== Chlorocebus sabaeus CLIC4, Chloride intracellular channel protein ==

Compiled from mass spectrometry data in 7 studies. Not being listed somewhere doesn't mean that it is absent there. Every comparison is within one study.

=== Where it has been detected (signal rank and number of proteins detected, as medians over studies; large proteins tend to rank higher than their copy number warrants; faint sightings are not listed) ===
* Vero E6 cells (Chlorocebus sabaeus with Severe acute respiratory syndrome coronavirus 2) [#200 of 2900 (6 studies, 63 to 310)]
* COS-7 cells [#320 of 7900 (1 study)]
* Vero E6 cells [#320 of 5100 (2 studies, 290 to 360)]